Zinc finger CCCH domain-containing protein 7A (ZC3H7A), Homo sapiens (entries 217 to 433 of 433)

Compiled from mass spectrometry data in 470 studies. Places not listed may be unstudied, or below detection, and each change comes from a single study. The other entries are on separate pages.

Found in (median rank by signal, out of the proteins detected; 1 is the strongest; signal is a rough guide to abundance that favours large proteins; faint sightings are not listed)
- liver sinusoidal endothelial cells  #3600 of 6800 (1 study)
- SU.86.86 cells  #3900 of 7900 (1 study)
- THP-1 macrophages  #3300 of 5600 (3 studies, 2300 to 3700)
- synovial fibroblasts  #3400 of 6000 (1 study)
- telencephalic organoids  #3400 of 5900 (1 study)
- LPS141 cells  #3600 of 6600 (1 study)
- HUVEC-CS cells  #3400 of 5900 (1 study)
- Huh7 cells  #3900 of 7900 (6 studies, 2700 to 5200)
- Ramos cells  #3600 of 6700 (2 studies, 3300 to 4000)
- AML cells  #3500 of 6200 (2 studies, 3300 to 3700)
- synovial membrane  #3700 of 7000 (1 study)
- endothelial colony forming cells  #4100 of 8300 (1 study)
- A375 cells  #3500 of 6200 (8 studies, middle half 3300 to 4100)
- valve interstitial cells  #3900 of 7600 (1 study)
- T-REx-293 cells  #3700 of 7100 (2 studies, 2900 to 4600)
- TT cells  #4000 of 8100 (1 study)
- mammary xenograft tumor (Homo sapiens with Mus musculus)  #4000 of 8100 (1 study)
- blood platelets  #2900 of 4100 (1 study)
- neural progenitor cells  #3800 of 7300 (3 studies, 2500 to 4700)
- pancreatic tumor  #4100 of 8200 (2 studies, 3300 to 4800)
- iPSC-derived astrocytes  #3700 of 6800 (3 studies, 2200 to 3900)
- skin fibroblasts  #3000 of 4500 (5 studies, 2200 to 3600)
- Ishikawa cells  #3700 of 6800 (1 study)
- astrocytes (Homo sapiens with Severe acute respiratory syndrome coronavirus 2)  #3400 of 5600 (1 study)
- iPSC-derived cardiac cells  #3700 of 6800 (1 study)
- astrocytes  #3400 of 5600 (1 study)
- metastatic pancreatic ductal adenocarcinoma tumor  #3800 of 7000 (1 study)
- MM.1S cells  #3800 of 6800 (5 studies, 2200 to 4000)
- GP2d cells  #3600 of 6200 (1 study)
- stem cell-derived cerebral organoids  #3400 of 5600 (1 study)
- A549 cells (Homo sapiens with Simian adenovirus Y25 with Severe acute respiratory syndrome coronavirus 2)  #3700 of 6400 (1 study)
- HEK293A cells  #3100 of 4400 (1 study)
- SK-N-BE(2) cells  #4000 of 7600 (1 study)
- KYSE-270 cells  #4200 of 8300 (1 study)
- LNCaP AI cells  #3800 of 6700 (1 study)
- Caco-2 cells  #4000 of 7400 (1 study)
- MCF10A cells  #4000 of 7300 (4 studies, 3100 to 4700)
- LGG275 astrocytoma cells  #3400 of 5300 (1 study)
- lung  #4600 of 9800 (2 studies, 4400 to 4800)
- HFF-1 cells (Homo sapiens with Human betaherpesvirus 5)  #3300 of 5100 (1 study)
- tumor  #3700 of 6200 (1 study)
- trophectoderm-like cells  #4300 of 8600 (1 study)
- Caco-2 cells (Homo sapiens with Severe acute respiratory syndrome coronavirus 2)  #3700 of 6100 (2 studies, 3400 to 3900)
- HEK293T cells (Homo sapiens with Severe acute respiratory syndrome coronavirus 2)  #3400 of 5200 (1 study)
- NT2-D1 cells  #3300 of 5000 (1 study)
- sperm  #3300 of 5000 (1 study)
- peripheral blood mononuclear cells  #3700 of 6100 (4 studies, 3200 to 4100)
- iPSC-derived cardiomyocytes  #4400 of 8800 (2 studies, 3600 to 5200)
- N/TERT keratinocytes  #3200 of 4700 (1 study)
- iPSC-derived midbrain progenitor cells  #3900 of 6700 (1 study)
- kidney  #3800 of 6400 (1 study)
- dermal fibroblasts  #3600 of 5800 (6 studies, 2100 to 4200)
- T47D cells  #3600 of 5600 (3 studies, 3000 to 3800)
- SW480 cells  #4400 of 8200 (4 studies, 3000 to 6300)
- monocyte-derived macrophages  #3700 of 5800 (2 studies, 3400 to 3900)
- HPNE cells  #3400 of 4900 (1 study)
- SaOS-2 cells  #4000 of 7000 (1 study)
- bone marrow mesenchymal stromal cells  #3700 of 5800 (1 study)
- VL-17A cells  #3800 of 6100 (1 study)
- aortic endothelial cells  #4500 of 8600 (1 study)
- EBC-1 cells  #4100 of 7100 (1 study)
- SW1463 cells  #4500 of 8600 (1 study)
- brain endothelial cells  #4500 of 8500 (1 study)
- AC16 cells  #3900 of 6500 (2 studies, 3800 to 4100)
- A549 cells (Homo sapiens with Human adenovirus C serotype 5)  #3700 of 5600 (1 study)
- OV231 cells  #4200 of 7200 (1 study)
- LNCaP cells  #4000 of 6600 (3 studies, 3000 to 4600)
- Ewing sarcoma cells  #4200 of 7300 (1 study)
- proximal tubular epithelial cells  #4000 of 6400 (1 study)
- medulloblastoma  #4200 of 7200 (1 study)
- prostate cancer cells  #4500 of 8400 (2 studies, 4500 to 4600)
- iPSC-derived neurons  #4300 of 7500 (4 studies, 4100 to 4600)
- CD4+ T cells  #4400 of 7700 (2 studies, 4200 to 4600)
- neural stem cells  #4600 of 8400 (2 studies, 4400 to 4700)
- HEL cells  #3700 of 5500 (1 study)
- blood outgrowth endothelial cells  #4600 of 8300 (1 study)
- liver endothelial cells  #4600 of 8400 (1 study)
- umbilical vein endothelial cells  #4100 of 6500 (1 study)
- MFM223 and MDA-MB-231 cells  #4200 of 6900 (1 study)
- HUVEC  #4700 of 8500 (3 studies, 3600 to 4800)
- kidney endothelial cells  #4700 of 8500 (1 study)
- cultured cancer cells  #4700 of 8300 (1 study)
- brain microvascular endothelial cells  #4100 of 6500 (2 studies, 3400 to 4900)
- microglia  #4300 of 7200 (1 study)
- U251 cells  #4200 of 6600 (2 studies, 3600 to 4700)
- PSN1 cells  #4800 of 8900 (1 study)
- induced hepatocytes  #3900 of 5900 (1 study)
- Mast97 cells  #4800 of 8700 (1 study)
- MAST109 cells  #4800 of 8700 (1 study)
- Calu-3 cells  #4400 of 7400 (2 studies, 3900 to 5000)
- RCC4 cells  #4100 of 6300 (1 study)
- lung endothelial cells  #4800 of 8500 (1 study)
- A2780 cells  #4500 of 7600 (2 studies, 4400 to 4600)
- cerebral organoids  #4500 of 7500 (3 studies, 4400 to 4500)
- DLD-1 cells  #5000 of 9300 (2 studies, 4900 to 5100)
- pancreatic cancer cells  #4100 of 6300 (1 study)
- SK-MEL-2 cells  #4200 of 6600 (1 study)
- 2-cell embryo  #4100 of 6100 (1 study)
- cortical organoids  #4100 of 6100 (1 study)
- NCI-H660 cells  #5100 of 9500 (1 study)
- double-positive cells  #4000 of 5800 (1 study)
- skin tumor  #4200 of 6500 (1 study)
- BE(2)-C cells  #4500 of 7400 (1 study)
- prefrontal cortex  #4800 of 8500 (1 study)
- KM12SM cells  #4300 of 6700 (1 study)
- HMC3 cells  #4700 of 8100 (2 studies, 4300 to 5200)
- neurons  #4000 of 5800 (1 study)
- placenta barrier model  #4400 of 7000 (1 study)
- HCCLM3 cells  #4100 of 5800 (1 study)
- cardiac endothelial cells  #4900 of 8400 (1 study)
- KCNR cells  #5000 of 8700 (1 study)
- KM12C cells  #4400 of 6800 (1 study)
- prostate cancer organoids  #4600 of 7100 (1 study)
- head and neck squamous cell carcinoma tumor  #5300 of 9200 (1 study)
- HMy2.C1R cells  #4900 of 7700 (1 study)
- hepatic stellate cells  #4500 of 6400 (1 study)
- VCaP cells  #4700 of 7100 (1 study)
- COR-L24 cells  #5300 of 8500 (1 study)
- Flp-In 293 cells  #5000 of 7700 (1 study)
- gastric cancer cell lines  #5100 of 7500 (1 study)
- leukemic stem/progenitor cells  #5200 of 7800 (1 study)
- HEK293 Flp-In cells  #5400 of 8400 (1 study)
- mobilized peripheral blood CD34+ cells  #5400 of 8300 (1 study)
- MEG-01 cells  #5100 of 7400 (1 study)
- ovarian tumor  #6000 of 8900 (1 study)
- iPSC-derived macrophages  #6400 of 9100 (1 study)
- colorectal tumor  #6700 of 10000 (1 study)

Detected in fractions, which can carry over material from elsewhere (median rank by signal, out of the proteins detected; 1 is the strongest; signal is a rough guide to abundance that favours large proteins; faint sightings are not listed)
- fibroblasts, organelles  #540 of 6700 (1 study)
- fibroblasts, organelles (Homo sapiens with Murine respirovirus)  #570 of 6700 (1 study)
- HEK293 cells, nucleoplasm  #830 of 4000 (1 study)
- Huh7 cells, cytoplasm  #1000 of 5700 (1 study)
- fibroblasts, nucleus  #1300 of 6600 (1 study)
- fibroblasts, nucleus (Homo sapiens with Murine respirovirus)  #1300 of 6600 (1 study)

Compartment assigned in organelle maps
- nucleosol  HCC827 cells, MCF7 cells, NCI-H322 cells
- nucleus  U2OS cells, NCI-H1975 cells, SGBS adipocytes

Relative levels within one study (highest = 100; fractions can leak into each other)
- SD-1 cells 100, MM6 cells 89, THP-1 cells 83, PLB-985 cells 83, down to ME-1 cells 45
- vertebra 100, skull 74, pelvis 33
- RPE1 cells 100, U2OS cells 73, HEK293T cells 64, HCT116 cells 48
- AsPC-1 cells 100, SW1990 cells 84, PANC-1 cells 77, HPAC cells 43, down to MIA PaCa-2 cells 40

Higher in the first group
- EBV infection (4 days) vs uninfected — primary B cells isolated from human peripheral blood and cultured — 1.5x (n=3)
- EBV infection (7 days) vs uninfected — primary B cells isolated from human peripheral blood and cultured — 1.4x (n=3)
- EBV infection (14 days) vs uninfected — primary B cells isolated from human peripheral blood and cultured — 1.4x (n=3)
- EBV infection (28 days) vs uninfected — primary B cells isolated from human peripheral blood and cultured — 1.5x (n=3)
- Httex1 72Q vs Httex1 16Q — urea-soluble insoluble fraction of human HEK293 cells transfected with huntingtin exon 1 constructs — 17x (n=3)
- Httex1 72Q-GFP vs GFP alone — urea-soluble insoluble fraction of human HEK293 cells transfected with huntingtin exon 1 constructs — 3.9x (n=3)
- FAM134A/B/C, TEX264 and CCPG1 quintuple knockout vs wild type — day-12 induced neurons derived from human H9 embryonic stem cells — 1.4x (n=3)
- CCPG1 loss added to FAM134A/B/C and TEX264 quadruple knockout (quintuple vs quadruple knockout) — day-12 induced neurons derived from human H9 embryonic stem cells — 1.3x (n=3)
- iPSC-derived endothelial cells (day 21) vs undifferentiated iPSCs — human iPSC-derived endothelial cells vs human induced pluripotent stem cells — 2.5x (n=3)
- doxycycline-induced expanded PABPN1 (Ala16) vs vehicle — soluble nuclear fraction of human MB135 myoblasts with inducible PABPN1 Ala16 — 1.8x (n=3)
- palbociclib alone (enlarged) vs palbociclib plus Torin1 for 6 days — human RPE1 cells arrested in G1 with palbociclib — 1.3x (n=3)
- etoposide-resistant WERI-ETOR vs parental WERI-RB1 — human WERI-RB1 retinoblastoma cells — 1.6x (n=5)

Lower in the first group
- NS1 G184R vs NS1 G184 virus (dsRNA-binding mutant, F103/M106 background) — human A549 cells — 1.5x (n=6)
- cortical organoids (IDMA medium) vs undifferentiated iPSCs — 10-week cortical organoids differentiated from human induced pluripotent stem cells vs human induced pluripotent stem cells (UCLiOO017-A-1 line) — 2.4x (n=3)
- cortical organoids (BrainPhys medium) vs undifferentiated iPSCs — 10-week cortical organoids differentiated from human induced pluripotent stem cells vs human induced pluripotent stem cells (UCLiOO017-A-1 line) — 5.2x (n=3)
- everolimus vs DMSO — CT5-3hTERT cancer-associated fibroblast spheroids — 1.6x (n=3)
- 5 µM FRB56 vs untreated — patient-derived GNS166 glioma stem cells cultured as adherent neural stem cell cultures — 1.8x (n=4)
- CB039 (24 h) vs DMSO — human HCT-116 colon cancer cells — 1.5x (n=4)
- indisulam (24 h) vs DMSO — human HCT116 cells — 3.2x (n=6)
- Orf9b expression vs mock, in TOM70 knockdown cells — human HEK293 cells grown on glucose medium — quantified only in TOM70 KD mock (n=4)
- Ngn2-induced neurons (18 days) vs hiPSCs — human hiPSC-derived Ngn2-induced neurons vs human hiPSCs — 1.7x (n=2)
- day 60 vs day 5 of maturation, wild type — human iPSC-derived cardiomyocytes — 11x (n=3)
- day 60 vs day 5 of maturation, cTnC D65A mutant — human iPSC-derived cardiomyocytes — 4.6x (n=3)
- day 7 of neuronal differentiation vs undifferentiated iPSCs — human KOLF2.1J iPSCs differentiated into neurons in culture — 1.9x (n=5)
- day 10 of neuronal differentiation vs undifferentiated iPSCs — human KOLF2.1J iPSCs differentiated into neurons in culture — 1.9x (n=5)
- day 14 of neuronal differentiation vs undifferentiated iPSCs — human KOLF2.1J iPSCs differentiated into neurons in culture — 2.1x (n=5)
- day 21 of neuronal differentiation vs undifferentiated iPSCs — human KOLF2.1J iPSCs differentiated into neurons in culture — 2.4x (n=5)
- day 28 of neuronal differentiation vs undifferentiated iPSCs — human KOLF2.1J iPSCs differentiated into neurons in culture — 2.4x (n=5)
- day 7 of differentiation vs day 0 iPSCs — human Ff-I01 iPSCs differentiated into hepatocyte-like cells in 2D culture — 1.7x (n=3)
- compound T (48 h) vs DMSO — human LNCaP cells — 2.2x (n=3)
- compound T (48 h) vs DMSO — human PC3 cells — 2x (n=3)
- JNJ-64619178 plus indisulam (96 h) vs DMSO — human PSN1 pancreatic cancer cells — 1.6x (n=8)
- day 8 vs day 0 of neuronal induction, 2D culture — human ReNcell neural stem cells differentiated into neurons — 1.5x (n=2)
- day 18 vs day 0 of neuronal induction, 2D culture — human ReNcell neural stem cells differentiated into neurons — 1.5x (n=2)
- 6 h recovery vs no recovery after 1.75 mM formaldehyde, wild type — DNA-cross-linked proteins purified (PxP) from human RPE1 cells — quantified only in WT 0 h (n=3)
- CTCF degradation by IAA (48 h) vs untreated — human SEM B-cell acute lymphoblastic leukemia cells carrying an auxin-inducible degron on CTCF — 1.3x (n=3)
- 10-fold excess cysteine vs complete medium (24 h) — human SKBR3 cells — 2.7x (n=3)
- lytic reactivation vs latent, both UV-crosslinked — XRNAX interphase extracts from KSHV-infected human TREx-BCBL1-RTA cells — quantified only in latent UV (n=2)
- temozolomide for 6 days vs untreated — human U251 glioblastoma cells under continuous temozolomide treatment — 1.5x (n=5)
- TBXT-inhibiting DARPin D4 vs control DARPin E3_5, both with non-targeting sgRNA — human UM-Chor1 chordoma cells expressing Cas9 — 1.7x (n=3)
- TBXT-inhibiting DARPin D4 vs control DARPin E3_5, both with IGFBP3 knockout — human UM-Chor1 chordoma cells expressing Cas9 — 1.9x (n=3)

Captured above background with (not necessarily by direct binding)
- RAF1 catalytic domain-TurboID vs GFP-TurboID, both serum starved for 20 h — streptavidin pull-downs of biotinylated proteins from human cells with doxycycline-inducible TurboID fusions — 6.3x (n=3)
- EZH2 pull-down vs IgG control — anti-EZH2 pull-downs from human DIPG007 diffuse midline glioma cells vs anti-IgG control pull-downs from human DIPG007 diffuse midline glioma cells — 13x (n=3)
- RNA1.2 sense probe vs antisense probe — lncRNA RAP-MS pull-downs from human foreskin fibroblasts lytically infected with HCMV Toledo — quantified only in RNA1.2 sense (n=2)
- RNA4.9 sense probe vs antisense probe — lncRNA RAP-MS pull-downs from human foreskin fibroblasts lytically infected with HCMV Toledo — quantified only in RNA4.9 sense (n=2)
- BirA*-FLAG-HDLBP induced (doxycycline) vs uninduced, both with biotin — streptavidin pull-downs of biotinylated proteins from human HEK293 Flp-In T-REx cells carrying BirA*-FLAG-HDLBP — quantified only in HDLBP BioID (n=2)
- anti-ADAR1 IP vs IgG IP — anti-ADAR1 pull-downs from human Flp-In T-REx 293 cells vs anti-IgG pull-downs from human Flp-In T-REx 293 cells — quantified only in ADAR1 IP (n=6)
- TurboID-RNF10 (24 h) pull-down vs TurboID-eGFP (6 h induction) pull-down — streptavidin pull-downs of biotinylated proteins from human HEK293 Flp-In cells expressing TurboID-RNF10 vs streptavidin pull-downs of biotinylated proteins from human HEK293 Flp-In cells expressing TurboID-eGFP — 2.5x (n=3)
- TRMT112-BirA* pull-down vs BirA* alone — BioID streptavidin pull-downs from human HEK293T cells — 3.3x (n=5)
- wild-type TTP-APEX2 pull-down vs GFP-APEX2 control — streptavidin pull-downs of APEX2-labelled proteins from doxycycline-induced human HEK293T cells expressing APEX2 fusion constructs — 2.3x (n=3)
- probe BG135 pull-down vs control beads — streptavidin bead pull-downs from lysate of human INA-6 myeloma cells — 2.5x (n=3)
- anti-DCAF1 pull-down vs IgG pull-down, VPR08 (300)-treated cells — immunoprecipitates from human JJN3 myeloma cells — 2x (n=3)
- UltraID-MALT1 wild type vs UltraID-P2A-MALT1 control — streptavidin pull-downs of biotin-labelled proteins from MALT1-knockout Jurkat cells reconstituted with UltraID constructs — quantified only in UltraID-MALT1 wt (n=3)
- vA-202 lncRNA pull-down vs beads-only control — streptavidin bead pull-downs from human ovarian cancer epithelial cell lysate — quantified only in vA-202 RNA (n=3)
- G3BP1-APEX vs NES-APEX pull-down, both with DMSO and arsenate stress — streptavidin pull-downs of APEX-biotinylated proteins from tetracycline-induced human U2OS cells under sodium arsenate stress — 2.2x (n=3)
- G3BP1-APEX vs NES-APEX pull-down, both with QUMA-1 and arsenate stress — streptavidin pull-downs of APEX-biotinylated proteins from tetracycline-induced human U2OS cells under sodium arsenate stress — 2.2x (n=4)
- MX2-TurboID fusion vs TurboID released from MX2 (T2A control), no interferon — streptavidin pull-downs of biotinylated proteins from human U87-MG cells expressing doxycycline-induced MX2 constructs with TurboID — 5.9x (n=4)
- MX2-TurboID fusion vs TurboID released from MX2 (T2A control), both infected with HSV-1 — streptavidin pull-downs of biotinylated proteins from human U87-MG cells expressing doxycycline-induced MX2 constructs with TurboID — 4.5x (n=4)

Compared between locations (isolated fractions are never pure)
- density fraction 4 (endo-lysosomal-enriched EVs) vs fraction 1 (plasma membrane-enriched EVs) — extracellular vesicles isolated by density gradient from postmortem brain tissue of individuals with Alzheimer's disease — 2x lower (n=8)
- cancer-associated fibroblasts vs cancer cell lines — Homo sapiens — 1.8x higher (n=3)
- microsomes vs cell lysate — human HEK293T cells expressing cleavable epitope-tagged REEP5 — 1.5x lower (n=3)
- 100,000 g pellet vs 10,000 g pellet — extracellular vesicles from conditioned medium of human Jurkat cells — 2x lower (n=3)
- RKO cells vs iPSCs — Homo sapiens — 1.5x higher (n=3)
- skull vs pelvis — Homo sapiens — 2.2x higher (n=15)

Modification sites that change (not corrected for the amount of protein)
- K186 acetylation (Q8IWR0): MS-275 (3 µM, 24 h) vs untreated — human HAP1 cells — 1.3x lower (n=3)
- K456 acetylation (Q8IWR0): HDAC3 knockout with catalytically inactive HDAC3 vs wild type — human HAP1 cells — 1.5x higher (n=3)
- K469 acetylation (Q8IWR0): HDAC3 knockout with catalytically inactive HDAC3 vs wild type — human HAP1 cells — 1.3x higher (n=3)
- S316 phosphorylation (Q8IWR0): 30 min anti-IgM stimulation vs unstimulated, both with DMSO solvent — human BL-2 Burkitt lymphoma cells — 1.4x higher (n=2)
- S316 phosphorylation (Q8IWR0): Salmonella infection (30 min) vs uninfected — human HCT116 cells — 2.8x higher (n=3)
- S316 phosphorylation (Q8IWR0): Salmonella infection for 2 h vs 30 min — human HCT116 cells — 2.4x lower (n=3)
- S316 phosphorylation (Q8IWR0): vvDD-IL2 vaccinia virus infection vs mock — human PANC-1 pancreatic carcinoma cells — 1.8x higher (n=4)
- S316 phosphorylation (Q8IWR0): additional 10% serum (10 min) vs untreated — human SU-DHL-4 cells — 50x higher (n=4)
- S318 phosphorylation (Q8IWR0): 10% serum (10 min) vs untreated — human cardiac myocytes (HCM) in culture — 11x lower (n=4)
- S374 phosphorylation (Q8IWR0): vvDD-IL2 vaccinia virus infection vs mock — human PANC-1 pancreatic carcinoma cells — 1.6x higher (n=4)
- S376 phosphorylation (Q8IWR0): DYRK1B-SFB overexpression (doxycycline, 36 h) vs DYRK1B control line — human RPE1 epithelial cells — 1.9x higher (n=2)
- T210 phosphorylation (Q8IWR0): 30 min anti-IgM stimulation vs unstimulated, both with DMSO solvent — human BL-2 Burkitt lymphoma cells — 1.4x higher (n=2)
- T210 phosphorylation (Q8IWR0): 10% serum (10 min) vs untreated — human DLD-1 cells — 1.7x higher (n=4)
- T210 phosphorylation (Q8IWR0): LB-100 (4 µM, 12 h) vs untreated — human SW-480 colorectal adenocarcinoma cells — 1.6x higher (n=4)